# slyD (FKBP-type peptidyl-prolyl cis-trans isomerase SlyD) in Escherichia coli

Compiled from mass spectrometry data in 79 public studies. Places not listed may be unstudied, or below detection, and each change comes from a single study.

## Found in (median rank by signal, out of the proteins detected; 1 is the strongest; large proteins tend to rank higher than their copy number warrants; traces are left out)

- cultured cells (Escherichia coli with Escherichia phage hildybeyeler): #140 of 2400 (1 study)
- adhered cells: #190 of 1000 (1 study)
- cultured cells: #260 of 1600 (66 studies, middle half 190 to 450)
- cultured cells (Escherichia coli with Piromyces finnis): #270 of 1600 (1 study)
- cultured cells (Escherichia coli with Escherichia virus T7): #360 of 2700 (1 study)
- cultured cells (Escherichia coli with Eggerthella lenta): #330 of 1300 (1 study)
- biofilm: #420 of 2100 (2 studies, 130 to 720)
- SNU-C5 cells (Homo sapiens with Escherichia coli): #6300 of 9100 (1 study)

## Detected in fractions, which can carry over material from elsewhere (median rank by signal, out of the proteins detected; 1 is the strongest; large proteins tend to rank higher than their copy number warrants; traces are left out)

- cultured cells, soluble fraction: #150 of 2100 (1 study)
- cultured cells, ribosomes: #78 of 260 (1 study)
- cultured cells, extracellular vesicles: #180 of 750 (1 study)
- cultured cells, insoluble fraction: #330 of 2000 (2 studies, 200 to 470)
- cultured cells, soluble high molecular weight fraction: #350 of 1800 (1 study)
- cultured cells, 20S particles: #300 of 1100 (1 study)
- cultured cells, 30S ribosomal particles: #310 of 1000 (1 study)
- culture medium (Escherichia phage lambda with Escherichia coli): #370 of 1500 (1 study)

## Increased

- exponential phase vs lag phase [OOPS interphase (protein-RNA adducts) from UV-cross-linked Escherichia coli K-12 DH5α cells grown in M9LB medium]: 1.3-fold (n=3)
- EPEC-0 infection (2 h) vs uninfected [human SNU-C5 colorectal cancer cells]: 12-fold (n=2)
- EPEC-1 infection (2 h) vs uninfected [human SNU-C5 colorectal cancer cells]: 50-fold (n=2)
- EPEC-2 infection (2 h) vs uninfected [human SNU-C5 colorectal cancer cells]: 42-fold (n=2)
- EPEC-1 TirAA infection (2 h) vs uninfected [human SNU-C5 colorectal cancer cells]: 61-fold (n=2)

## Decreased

- periplasmic hGH production (DsbA signal peptide) vs empty vector [Escherichia coli W3110 Δrha cells carrying a rhamnose-inducible expression vector, grown in LB]: 2.7-fold (n=3)
- periplasmic hGH production (Hbp signal peptide) vs empty vector [Escherichia coli W3110 Δrha cells carrying a rhamnose-inducible expression vector, grown in LB]: 3.3-fold (n=3)
- periplasmic hGH production (OmpA signal peptide) vs empty vector [Escherichia coli W3110 Δrha cells carrying a rhamnose-inducible expression vector, grown in LB]: 2.8-fold (n=3)
- periplasmic hGH production (PhoA signal peptide) vs empty vector [Escherichia coli W3110 Δrha cells carrying a rhamnose-inducible expression vector, grown in LB]: 2.8-fold (n=3)
- aerobic vs anaerobic growth, wild type [Escherichia coli K-12 MG1655 cells grown in MOPS glucose minimal medium]: 2-fold (n=3)
- 90 min outgrowth vs stationary phase (0 min) [Escherichia coli K-12 cells growing in LB]: 2.9-fold (n=2)

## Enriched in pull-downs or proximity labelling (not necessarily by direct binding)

- probe A-PM-P2 50 µM vs DMSO [probe-labelled Escherichia coli K-12 cells, avidin pull-down]: 3-fold (n=4)
- DXPS-ABP 1 adduct pull-down vs biotin control [pull-downs from Escherichia coli MG1655 lysate with immobilized DXPS-ABP 1 adducts]: 6.4-fold (n=3, technical repeats)

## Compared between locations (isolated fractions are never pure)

- outer membrane vesicles vs parent whole bacteria [Escherichia coli cultured cells]: 10-fold lower (n=3)